# Escherichia coli mcrB (Type IV methyl-directed restriction enzyme EcoKMcrB subunit)

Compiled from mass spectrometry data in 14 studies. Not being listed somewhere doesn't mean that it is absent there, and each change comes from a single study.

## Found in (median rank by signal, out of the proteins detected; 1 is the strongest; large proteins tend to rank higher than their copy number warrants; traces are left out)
cultured cells (Escherichia coli with Escherichia virus T7)  rank 910 of 2700 (1 study)
cultured cells  rank 1200 of 2500 (7 studies, 960 to 1600)

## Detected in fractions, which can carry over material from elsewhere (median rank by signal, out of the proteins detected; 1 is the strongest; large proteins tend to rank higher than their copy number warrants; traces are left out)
cultured cells, membrane vesicles  rank 440 of 1500 (1 study)
cultured cells, membrane vesicles, gradient fraction 8  rank 550 of 2000 (1 study)
cultured cells, protein aggregates  rank 680 of 2400 (1 study)

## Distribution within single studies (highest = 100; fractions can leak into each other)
fractions of cultured cells: membrane vesicles, gradient fraction 8 100, membrane vesicles 95, membrane vesicles, gradient fraction 11 81, membrane vesicles, gradient fraction 7 79, down to membrane vesicles, gradient fraction 4 57

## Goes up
Escherichia coli BW25113 cultures; CP4-57 prophage deletion vs wild type, mid-log in LB: 2.4x (n=3)
Escherichia coli BW25113 cultures; ssrA deletion vs wild type, mid-log in LB: 2.5x (n=3)
Escherichia coli BW25113 cultures carrying the pMW118 vector; CP4-57 prophage deletion vs wild type, both with pMW118 vector: 2.2x (n=3)
Escherichia coli BW25113 cultures carrying the pMW118 vector; ssrA deletion vs wild type, both with pMW118 vector: 2.4x (n=3); this study has 2 more such comparisons
Escherichia coli K-12 MG1655 cells grown in MOPS glucose minimal medium; aerobic vs anaerobic growth, wild type: 1.8x (n=3)
Escherichia coli K-12 MG1655 cells grown in Gutnick minimal medium and nitrogen-starved for 24 h; hfq deletion vs wild type: 2x (n=3)
Escherichia coli K-12 MG1655 cultures; lon E240K suppressor vs rnpA49 parent, both at 40 C: 1.6x (n=2)
Escherichia coli K-12 MG1655 cultures; 5x rnpA49 amplification vs rnpA49 parent, both at 30 C: 1.7x (n=2)
Escherichia coli K-12 MG1655 cultures; 5x rnpA49 amplification vs rnpA49 parent, both at 40 C: 2.8x (n=2)

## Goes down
Escherichia coli K-12 cells; valine added vs no addition, editing-deficient IleRS: quantified only in ed blank (n=4)
Escherichia coli K-12 MG1655 cells grown in MOPS glucose minimal medium; fur deletion vs wild type, aerobic growth: 2.3x (n=3)